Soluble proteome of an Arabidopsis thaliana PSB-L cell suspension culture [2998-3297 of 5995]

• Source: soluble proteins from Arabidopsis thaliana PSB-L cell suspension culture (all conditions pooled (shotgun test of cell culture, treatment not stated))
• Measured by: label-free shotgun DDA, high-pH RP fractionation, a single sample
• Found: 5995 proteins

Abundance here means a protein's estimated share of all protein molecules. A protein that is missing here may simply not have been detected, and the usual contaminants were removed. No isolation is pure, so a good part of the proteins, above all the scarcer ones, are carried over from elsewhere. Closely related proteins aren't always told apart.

Symbol,Protein id,Protein,Abundance (ppm),Annotated in
At1g30660,F4I6E6,Primase homolog protein,22,
SDN1,A3KPE8,Small RNA degrading nuclease 1,22,nucleus
AP2M,O23140,AP-2 complex subunit mu,22,cell membrane and membrane
At1g57770,Q9FVR9,FAD/NAD(P)-binding oxidoreductase family protein,22,
DIN4,Q9LDY2,"2-oxoisovalerate dehydrogenase subunit beta 2, mitochondrial",22,mitochondrion
ILL2,P54970,IAA-amino acid hydrolase ILR1-like 2,22,endoplasmic reticulum
PTB,Q9MAC5,Polypyrimidine tract-binding protein homolog 1,22,nucleus
rpl14,P56792,Large ribosomal subunit protein uL14c,22,plastid and chloroplast
At2g38430,Q58FY7,DUF7903 domain-containing protein,22,
T16K5.150,Q9M2X8,AT3g49800/T16K5_150,22,
ARP6,Q8LGE3,Actin-related protein 6,22,nucleus and cytoplasm
TIM44-2,Q5XF06,Mitochondrial import inner membrane translocase subunit TIM44-2,22,mitochondrion
At5g27820,Q8LDK5,At5g27820,22,
At1g65820,Q94BY2,"Glutathione S-transferase 3, mitochondrial",22,
GEM,Q8S8F8,GLABRA2 expression modulator,22,
DL4535W,Q94AX0,AT4g17010/dl4535w,22,
NRPD3B,Q39212,DNA-directed RNA polymerases IV and V subunit 3B,22,nucleus
SMT2,Q39227,24-methylenesterol C-methyltransferase 2,22,
At5g11770,Q42577,"NADH dehydrogenase [ubiquinone] iron-sulfur protein 7, mitochondrial",22,mitochondrion
At3g23900,F4J5A7,RNA recognition motif (RRM)-containing protein,22,
At1g60640,F4HPX0,Stress response protein,22,
PA200,F4JC97,Proteasome activator subunit 4,22,
PAP9,Q9M2P7,"Probable plastid-lipid-associated protein 9, chloroplastic",22,plastid and chloroplast
NRPB4,O48890,DNA-directed RNA polymerase II subunit 4,22,nucleus
At2g40430,O22892,Ribosome biogenesis protein NOP53,22,nucleus and nucleolus
SPX1,Q8LBH4,SPX domain-containing protein 1,22,nucleus
T20K12.100,Q9M2E4,AT3g61200/T20K12_100,22,
BRIZ2,O80996,BRAP2 RING ZnF UBP domain-containing protein 2,22,
ATGLSA1,F4J6A8,DnaJ and Myb-like DNA-binding domain-containing protein,22,
rps15,P56805,Small ribosomal subunit protein uS15c,22,plastid and chloroplast
At1g26300,Q941A9,At1g26300/F28B23_4,22,
At1g06510,Q84K72,Forkhead-associated domain protein,22,
SSRP1,Q05153,FACT complex subunit SSRP1,22,nucleus and chromosome
NCS6,O64862,Cytoplasmic tRNA 2-thiolation protein 1,22,cytoplasm
At5g39410,Q8LGI2,Probable mitochondrial saccharopine dehydrogenase-like oxidoreductase At5g39410,22,mitochondrion
At2g20940,Q9SKR7,At2g20940,22,
SCPL29,Q949Q7,Serine carboxypeptidase-like 29,22,secreted
MEE9,Q9C529,Maternal effect embryo arrest 9,22,
UGT75D1,O23406,UDP-glycosyltransferase 75D1,22,
At1g53880,F4HTE0,Translation initiation factor eIF2B subunit alpha,22,
ATRADA,Q0WVW9,DNA repair protein RadA-like protein,22,
At3g16760,Q6NMH5,At3g16760,22,
At2g36930,Q9SJL4,Expressed protein,22,
At5g19680,Q84WJ9,Protein phosphatase 1 regulatory inhibitor subunit PPP1R7 homolog,22,
HEME2,O22886,"Uroporphyrinogen decarboxylase 2, chloroplastic",22,plastid and chloroplast
HBS1,B9DFA5,AT5G10630 protein,22,
At3g49725,Q0WTB4,"GTP-binding protein At3g49725, chloroplastic",22,plastid and chloroplast
RRC1,Q9C5J3,Protein RRC1,22,nucleus
LSM3A,Q9LMN4,Sm-like protein LSM3A,22,cytoplasm and nucleus
F1P2.160,Q9SN77,Transcription regulator/ zinc ion binding protein,22,
VPS35C,A8R7K9,Vacuolar protein sorting-associated protein 35C,22,cytoplasm and endosome membrane
MP3,Q9SK39,Probable steroid-binding protein 3,22,nucleus
GFAT1,Q9LIP9,Glutamine--fructose-6-phosphate aminotransferase [isomerizing] 1,22,
At1g52620,Q9SSR4,Pentatricopeptide repeat-containing protein At1g52620,21,
SGS3,Q9LDX1,Protein SUPPRESSOR OF GENE SILENCING 3,21,cytoplasm and perinuclear region
CPK21,Q9ZSA2,Calcium-dependent protein kinase 21,21,cell membrane
INVB,Q9SW48,Probable alkaline/neutral invertase B,21,
PATL2,Q56ZI2,Patellin-2,21,membrane and cytoplasm
F9K21.200,Q9M1E5,Transducin/WD40 repeat-like superfamily protein,21,
TRZ2,Q8L633,"tRNase Z TRZ2, chloroplastic",21,plastid and chloroplast
ATE1,Q0WRA3,ATPase E1,21,
MCCB,Q9LDD8,"Methylcrotonoyl-CoA carboxylase beta chain, mitochondrial",21,mitochondrion
ALDH2B7,Q8S528,"Aldehyde dehydrogenase family 2 member B7, mitochondrial",21,mitochondrion
PPCS1,Q8GXR5,Phosphopantothenate--cysteine ligase 1,21,
RPL16,Q95747,Large ribosomal subunit protein uL16m,21,mitochondrion
NUDT20,Q8VXZ0,"Nudix hydrolase 20, chloroplastic",21,plastid and chloroplast
VHA-B2,Q9SZN1,V-type proton ATPase subunit B2,21,vacuole
RFC3,Q948R9,"Protein REGULATOR OF FATTY ACID COMPOSITION 3, chloroplastic",21,plastid and chloroplast
At4g09330,Q94BS7,SPla/RYanodine receptor (SPRY) domain-containing protein,21,
VSR1,P93026,Vacuolar-sorting receptor 1,21,membrane and Golgi
ILP1,Q9SHI0,F20D23.9 protein,21,
FIE,Q9LT47,Polycomb group protein FERTILIZATION-INDEPENDENT ENDOSPERM,21,nucleus
RH51,Q9LIH9,DEAD-box ATP-dependent RNA helicase 51,21,
DVR,Q1H537,"Divinyl chlorophyllide a 8-vinyl-reductase, chloroplastic",21,plastid and chloroplast
BAM2,O65258,"Beta-amylase 2, chloroplastic",21,plastid and chloroplast
LWD1,Q9LPV9,WD repeat-containing protein LWD1,21,nucleus
SKS4,O65449,At4g22010,21,
VIP1,F4J8C6,Inositol hexakisphosphate and diphosphoinositol-pentakisphosphate kinase VIP1,21,cytoplasm and cytosol
GCP3,Q9FG37,Gamma-tubulin complex component 3,21,cytoplasm and cytoskeleton
FDC1,O23344,"Ferredoxin C 1, chloroplastic",21,plastid and chloroplast
At5g18940,Q8L9L9,At5g18940,21,
NERD,Q9SIV5,Zinc finger CCCH domain-containing protein 19,21,nucleus
At1g03250,Q8L3X7,At1g03250/F15K9_13,21,
UBL5,Q9FGZ9,Ubiquitin-like protein 5,21,cytoplasm
EDA35,Q9M0V1,Cell division cycle protein 123 homolog,21,
RPL10,Q9FY50,Large ribosomal subunit protein uL10c,21,plastid and chloroplast
GGH1,Q9SYL6,Gamma-glutamyl hydrolase 1,21,vacuole and secreted
At1g26660,Q8VZL7,Prefoldin chaperone subunit family protein,21,
IPK,Q8H1F7,Isopentenyl phosphate kinase,21,cytoplasm and cytosol
At5g24340,Q9FIN8,3'-5' exonuclease domain-containing protein,21,
RABA1E,O49513,Ras-related protein RABA1e,21,cell membrane
BHLH122,Q9C690,Transcription factor bHLH122,21,nucleus
UGT71B1,Q9LSY9,UDP-glycosyltransferase 71B1,21,
rpoA,P56762,DNA-directed RNA polymerase subunit alpha,21,plastid and chloroplast
BBR,Q9LT17,E3 ubiquitin ligase BIG BROTHER-related,21,
RABG3C,Q9LW76,Ras-related protein RABG3c,21,cell membrane
NAGS1,Q84JF4,"Probable amino-acid acetyltransferase NAGS1, chloroplastic",21,plastid and chloroplast
At1g60990,Q681Y3,"Putative transferase At1g60990, chloroplastic",21,plastid and chloroplast
RPT5B,O04019,26S proteasome regulatory subunit 6A homolog B,21,cytoplasm and nucleus
At3g07030,F4JD88,Alba DNA/RNA-binding protein,21,
MFDR,Q8W3L1,"NADPH:adrenodoxin oxidoreductase, mitochondrial",21,mitochondrion
At1g78140,Q8LBV4,"Uncharacterized methyltransferase At1g78140, chloroplastic",21,plastid and chloroplast
VLN4,O65570,Villin-4,21,cytoplasm and cytoskeleton
At4g09750,Q9SZ91,NAD(P)-binding Rossmann-fold superfamily protein,21,
TPR3,Q84JM4,Topless-related protein 3,21,nucleus
At1g02150,Q8LPS6,Pentatricopeptide repeat-containing protein At1g02150,21,
CCR4-2,Q9M2F8,Carbon catabolite repressor protein 4 homolog 2,21,nucleus and cytoplasm
GCP2,Q9C5H9,Gamma-tubulin complex component 2,21,cytoplasm and cytoskeleton
At3g01800,Q6NQM0,"Ribosome-recycling factor, chloroplastic",20,
HST1,Q0WP44,Protein HASTY 1,20,nucleus
AGD6,Q9M354,Probable ADP-ribosylation factor GTPase-activating protein AGD6,20,
At1g06200,Q8W476,Peptidase S24/S26A/S26B/S26C family protein,20,
RICE1,Q9SF21,Protein RISC-INTERACTING CLEARING 3'-5' EXORIBONUCLEASE 1,20,cytoplasm
ACD11,O64587,Accelerated cell death 11,20,cytoplasm
At4g26860,Q94JS1,Pyridoxal phosphate homeostasis protein,20,
At1g21350,A8MQY2,Thioredoxin superfamily protein,20,
YUP8H12R.31,Q8GXI5,Biogenesis of lysosome-related organelles complex 1 subunit 7,20,
PHYB,P14713,Phytochrome B,20,cytoplasm and nucleus
SRG1,Q39224,Protein SRG1,20,
RPOT1,P92969,"DNA-directed RNA polymerase 1, mitochondrial",20,mitochondrion
PMDH2,Q9ZP05,"Malate dehydrogenase 2, peroxisomal",20,peroxisome
RUG3,Q9FJG9,"RCC1 domain-containing protein RUG3, mitochondrial",20,mitochondrion
TRL,Q84WU1,polynucleotide adenylyltransferase,20,
At3g51270,F4J3B0,Serine/threonine-protein kinase RIO2,20,
At5g19150,Q94AF2,ATP-dependent (S)-NAD(P)H-hydrate dehydratase,20,plastid and chloroplast
At2g17320,B9DH75,AT2G17320 protein,20,
BRXL4,Q8GZ92,Protein Brevis radix-like 4,20,nucleus
F8L15_150,Q9FT93,KRR1 small subunit processome component,20,
PP2A3,Q07100,Serine/threonine-protein phosphatase PP2A-3 catalytic subunit,20,cytoplasm
APC6,B3DNN5,Anaphase-promoting complex subunit 6,20,nucleus
COQ3,O49354,"Ubiquinone biosynthesis O-methyltransferase, mitochondrial",20,mitochondrion
LSG1-2,Q9SJF1,GTPase LSG1-2,20,cytoplasm and nucleus
At4g39680,O65655,SAP domain-containing protein,20,
MOR1,Q94FN2,Protein MOR1,20,cytoplasm and cytoskeleton
At1g75980,A0JQ11,Protein Abitram,20,
PDS5A,B6EUB3,Sister chromatid cohesion protein PDS5 homolog A,20,nucleus
At2g43110,Q8GWB4,At2g43110,20,
F12E4_190,Q9LZE4,,20,
FIP1,Q9SE96,GEM-like protein 1,20,
At1g16740,Q8LCN1,50S ribosomal protein L20,20,
APR3,P92980,"5'-adenylylsulfate reductase 3, chloroplastic",20,plastid and chloroplast
FOLB1,Q9SF23,Dihydroneopterin aldolase 1,20,
SMEK1,Q8LPS4,At3g06670/T8E24.10,20,
MFB13.10,Q9FLK0,Similarity to apoptosis antagonizing transcription factor,20,
At3g01790,Q7XA68,At1g01640,20,
At2g03690,Q9ZPR0,"Ubiquinone biosynthesis protein COQ4 homolog, mitochondrial",20,mitochondrion
MWF20.9,Q94AE4,AT5g43400/MWF20_9,20,
PPA4,Q9LFF9,Soluble inorganic pyrophosphatase 4,20,cytoplasm
HISN7,Q6NPM8,"Bifunctional phosphatase IMPL2, chloroplastic",20,plastid and chloroplast
NUP155,F4HXV6,Nuclear pore complex protein NUP155,20,nucleus and nuclear pore complex
At3g07660,Q0WUY5,Flocculation protein (DUF1296),20,
At4g01870,Q9SYI5,TolB protein-like protein,20,
VTE1,Q94FY7,"Tocopherol cyclase, chloroplastic",20,plastid and chloroplast
CCH,O82089,Copper transport protein CCH,20,
CSU1,Q9SY88,E3 ubiquitin-protein ligase CSU1,20,nucleus
ADNT1,O04619,Mitochondrial adenine nucleotide transporter ADNT1,20,mitochondrion
SCL30A,Q9LHP2,Serine/arginine-rich SC35-like splicing factor SCL30A,20,nucleus
MBK20.2,Q5PP39,At5g07590,20,
PCN,Q8RXU6,WD repeat-containing protein PCN,20,nucleus
TOR1,Q9T041,Microtubule-associated protein TORTIFOLIA1,20,cytoplasm and cytoskeleton
SPP1,Q9C8J4,Probable sucrose-phosphatase 1,20,
TIC40,Q9FMD5,"Protein TIC 40, chloroplastic",20,plastid and chloroplast
RAF1.2,Q9SR19,"Rubisco accumulation factor 1.2, chloroplastic",20,plastid and chloroplast
At4g25730,F4JTD2,Putative rRNA methyltransferase,20,
PRMT14,A3KPF2,Probable histone-arginine methyltransferase 1.4,20,nucleus and cytoplasm
NRPA2,F4I366,DNA-directed RNA polymerase I subunit 2,20,nucleus
CAMTA2,Q6NPP4,Calmodulin-binding transcription activator 2,20,nucleus
SMU2,O48713,Suppressor of mec-8 and unc-52 protein homolog 2,20,nucleus
CID7,O64843,Polyadenylate-binding protein-interacting protein 7,20,
ISA1,O04196,"Isoamylase 1, chloroplastic",20,plastid and chloroplast
UBP9,Q93Y01,Ubiquitin carboxyl-terminal hydrolase 9,20,
At2g34357,F4IHU8,ARM repeat superfamily protein,19,
DNMT2,F4JWT7,tRNA (cytosine(38)-C(5))-methyltransferase 2,19,nucleus
EMB2444,Q9ZU66,Splicing factor 3B subunit 4,19,
HRU1,Q9M9P5,Adenine nucleotide alpha hydrolases-like superfamily protein,19,
APR2,P92981,"5'-adenylylsulfate reductase 2, chloroplastic",19,plastid and chloroplast
SYCO,F4IPY2,"Cysteine--tRNA ligase, chloroplastic/mitochondrial",19,plastid and chloroplast
XXT2,O22775,Xyloglucan 6-xylosyltransferase 2,19,Golgi
PAE3,O80731,Pectin acetylesterase 3,19,secreted and cell wall
ZFN1,Q8GXX7,Zinc finger CCCH domain-containing protein 33,19,nucleus
TPK1,B9DGU7,Thiamine pyrophosphokinase 1,19,cytoplasm and cytosol
F15H11.2,Q9S791,At1g70770,19,
At1g21080,Q9LPU3,DNAJ heat shock N-terminal domain-containing protein,19,
GC1,Q9SJU9,"Epimerase family protein SDR39U1 homolog, chloroplastic",19,plastid and chloroplast
INVD,F4I2X9,Probable alkaline/neutral invertase D,19,
IYO,Q8GYU3,Transcriptional elongation regulator MINIYO,19,cytoplasm and nucleus
At3g47910,F4JCR2,Ubiquitin carboxyl-terminal hydrolase-related protein,19,
MORF6,O82169,"Multiple organellar RNA editing factor 6, mitochondrial",19,mitochondrion
At2g10950,Q9SKH9,BSD domain-containing protein,19,
MDN1,A0A1P8AUY4,Midasin,19,nucleus and nucleolus
At5g56140,Q9FKT4,KH domain-containing protein At5g56140,19,nucleus
MLN1.9,Q9FFH2,At5g44170,19,
F18K10.11,Q9LPP3,F18K10.11 protein,19,
At3g04830,Q93WC8,ER membrane protein complex subunit 2,19,
MAP70.3,Q9ZUA3,Microtubule-associated protein 70-3,19,cytoplasm and cytoskeleton
SYP42,Q9SWH4,Syntaxin-42,19,Golgi
At1g48570,Q9LP67,T1N15.19,19,
BAM9,Q8VYW2,Inactive beta-amylase 9,19,cytoplasm
At1g10310,Q9SY73,NADPH-dependent pterin aldehyde reductase,19,cytoplasm
At4g37660,Q9SZF8,AT4g37660/F19F18_150,19,
SPX2,O48781,SPX domain-containing protein 2,19,nucleus
SIN2,Q8L607,"Short integuments 2, mitochondrial",19,mitochondrion
RPL23AB/RPL23AA,Q9M3C3,Large ribosomal subunit protein uL23y,19,
RAT5/At4g27230/At1g51060/…,Q9LD28,Histone H2A.6,19,nucleus and chromosome
GRIP,Q8S2T0,Protein GRIP,19,Golgi
RPL18B,P42791,Large ribosomal subunit protein eL18y,19,cytoplasm
NFXL1,Q9SY59,NF-X1-type zinc finger protein NFXL1,19,nucleus
SMT1,Q9LM02,Cycloartenol-C-24-methyltransferase,19,
RNJ,Q84W56,Ribonuclease J,19,plastid and chloroplast
DAP2,Q9LZ26,aspartyl aminopeptidase,19,
MUK11.15,Q9FMC7,Nuclear transport factor 2 (NTF2) family protein,19,
VPS26A,Q9FJD0,Vacuolar protein sorting-associated protein 26A,19,cytoplasm and endosome membrane
AIPP3,Q8RXT5,ASI1-immunoprecipitated protein 3,19,nucleus
UBC23,Q9ZVX1,Probable ubiquitin-conjugating enzyme E2 23,19,
STY8,O22558,Serine/threonine-protein kinase STY8,19,cytoplasm and cytosol
PES1,Q9ZVN2,"Phytyl ester synthase 1, chloroplastic",19,plastid and chloroplast
FAX1,Q93V66,"Protein FATTY ACID EXPORT 1, chloroplastic",19,plastid and chloroplast
IAN9,F4HT21,Immune-associated nucleotide-binding protein 9,19,
At2g15630,Q9ZQF1,"Pentatricopeptide repeat-containing protein At2g15630, mitochondrial",19,mitochondrion
IF3-2,O82234,"Translation initiation factor IF3-2, chloroplastic",19,plastid and chloroplast
BHLH81,Q9M0R0,Transcription factor bHLH81,19,nucleus
At2g34460,Q8H124,"Uncharacterized protein At2g34460, chloroplastic",19,plastid and chloroplast
RAD52-2,Q9FIJ4,"DNA repair RAD52-like protein 2, chloroplastic",19,plastid and chloroplast
RING1A,Q9FKW0,Putative E3 ubiquitin-protein ligase RING1a,19,nucleus
ATG18A,Q93VB2,Autophagy-related protein 18a,19,cytoplasm and nucleus
BEH3,O49404,BES1/BZR1 homolog protein 3,18,
BIG,Q9SRU2,Auxin transport protein BIG,18,membrane
At4g13330,A0A1P8B8V1,S-adenosyl-L-methionine-dependent methyltransferases superfamily protein,18,
At3g21400,Q9LIF6,"Dynein beta chain, ciliary protein",18,
PCMP-E6,P0C8Q5,Pentatricopeptide repeat-containing protein At4g22760,18,
TOL6,O80910,TOM1-like protein 6,18,endosome and multivesicular body
UPL2,Q8H0T4,E3 ubiquitin-protein ligase UPL2,18,
At3g51250,Q9SD22,Senescence/dehydration-associated protein At3g51250,18,
UPL6,Q8RWB8,E3 ubiquitin-protein ligase UPL6,18,
At4g28070,F4JKH5,AFG1-like ATPase family protein,18,
TAF5,Q6S7B0,Transcription initiation factor TFIID subunit 5,18,nucleus
At1g12200,Q9FWW9,Flavin-containing monooxygenase FMO GS-OX-like 2,18,
At2g47710,O82240,Adenine nucleotide alpha hydrolases-like superfamily protein,18,
SUMO1,P55852,Small ubiquitin-related modifier 1,18,nucleus and cytoplasm
UBP5,O22207,Ubiquitin carboxyl-terminal hydrolase 5,18,
TIC22L,F4J469,"Protein TIC 22-like, chloroplastic",18,plastid and chloroplast
KAT1,Q8LF48,"3-ketoacyl-CoA thiolase 1, peroxisomal",18,peroxisome
At2g41950,O23684,At2g41950/T6D20.26,18,
At4g29480,Q9M0D5,AT4g29480/F17A13_300,18,
PDIL1-5,A3KPF5,Protein disulfide isomerase-like 1-5,18,endoplasmic reticulum
At3g57360,Q6DBN3,At3g57360,18,
MSI3,O22469,WD-40 repeat-containing protein MSI3,18,nucleus
RPP0C,P57691,Large ribosomal subunit protein uL10x,18,
MXC17.7,Q9FIR7,"Peptidase C78, ubiquitin fold modifier-specific peptidase 1/ 2",18,
MND1,Q8GYD2,Meiotic nuclear division protein 1 homolog,18,nucleus and nucleolus
TTRAPPC2(L),Q9SKS7,Trafficking protein particle complex subunit 2-like protein,18,
SKS5,Q9SGR6,AT1G76160 protein,18,
At5g14440,Q9LY85,Surfeit locus protein 2 (SURF2),18,
At4g28200,Q9M0I7,At4g28200,18,
At3g02490,Q9M891,"Pentatricopeptide repeat-containing protein At3g02490, mitochondrial",18,mitochondrion
TRX4,Q39239,Thioredoxin H4,18,cytoplasm
TMN3/TMN2,Q9ZPS7,Transmembrane 9 superfamily member 3,18,endosome membrane and Golgi
At3g60960,Q9LEX6,"Pentatricopeptide repeat-containing protein At3g60960, mitochondrial",18,mitochondrion
NHL3,Q9FNH6,NDR1/HIN1-like protein 3,18,cell membrane
CCT101,F4KJ52,CCT motif family protein,18,
KIN13A,Q940B8,Kinesin-like protein KIN-13A,18,Golgi and cytoplasm
COG4,Q8L838,Conserved oligomeric Golgi complex subunit 4,18,Golgi
At4g08350,Q9STN3,Putative transcription elongation factor SPT5 homolog 1,18,nucleus
SIS3,Q8GYT9,E3 ubiquitin-protein ligase SIS3,18,membrane
ZFN2,O48772,Zinc finger CCCH domain-containing protein 26,18,nucleus
ERDJ3B,Q9LZK5,DnaJ protein ERDJ3B,18,endoplasmic reticulum
DEGP14,Q3E6S8,Putative protease Do-like 14,18,
At3g17340,F4J550,ARM repeat superfamily protein,18,
At4g15955,F4JKY3,Alpha/beta-Hydrolases superfamily protein,18,
RABH1B,O80501,Ras-related protein RABH1b,18,Golgi and cytoplasm
At4g31930,Q9AST4,AT4g31930/F10N7_260,18,
At5g22620,Q9FNJ9,Probable 2-carboxy-D-arabinitol-1-phosphatase,18,plastid and chloroplast
HDC1,Q8RWV9,Zinc finger CCCH domain protein,18,
RABA5C,P28187,Ras-related protein RABA5c,18,Golgi and cell membrane
HAG1,Q9AR19,Histone acetyltransferase GCN5,18,nucleus
At1g03400,Q94A78,1-aminocyclopropane-1-carboxylate oxidase homolog 4,18,
GB1,Q38921,At5g52210,18,
At3g04020,A0A1I9LN16,Uncharacterized protein,18,
MAP1D,Q9FV50,"Methionine aminopeptidase 1D, chloroplastic/mitochondrial",18,plastid and chloroplast
CYP73A5,P92994,Trans-cinnamate 4-monooxygenase,18,membrane
At1g35220,F4HYA7,FAM91 carboxy-terminus protein,18,
At4g26650,F4JV21,RNA-binding (RRM/RBD/RNP motifs) family protein,18,
At3g16190,Q93Z51,Probable inactive nicotinamidase At3g16190,18,
TPR1,Q9M0B2,AT4G30480 protein,18,
At1g04970,Q9MAU5,Putative BPI/LBP family protein At1g04970,18,
At4g29590,Q9SU88,S-adenosyl-L-methionine-dependent methyltransferases superfamily protein,18,
At3g25430,Q8W4C3,Poly(A)-specific ribonuclease PARN-like,18,nucleus and cytoplasm
BCHC2,F4IG73,BEACH domain-containing protein C2,17,
At5g18200,Q9FK51,ADP-glucose phosphorylase,17,
gpmA2,F4I8M8,"2,3-bisphosphoglycerate-dependent phosphoglycerate mutase 2",17,plastid and chloroplast
GAMMACA3,Q94AU7,"Gamma carbonic anhydrase 3, mitochondrial",17,mitochondrion
RD19A,P43296,Cysteine protease RD19A,17,lytic vacuole and nucleus
CPL1,Q5YDB6,RNA polymerase II C-terminal domain phosphatase-like 1,17,nucleus
At3g27570,Q93Z74,AT3g27570/MMJ24_12,17,
At4g13730,Q9SVN9,Ypt/Rab-GAP domain of gyp1p superfamily protein,17,
TPS5,O23617,"Alpha,alpha-trehalose-phosphate synthase [UDP-forming] 5",17,
T20O10_20,Q9LYC9,Zinc metalloproteinase aureolysin,17,
rps5,P93014,Small ribosomal subunit protein uS5c,17,plastid and chloroplast
FTSZ2-2,Q9LXJ0,"Cell division protein FtsZ homolog 2-2, chloroplastic",17,plastid and chloroplast
NOF1,Q8H1E7,Protein NUCLEOLAR FACTOR 1,17,nucleus and nucleolus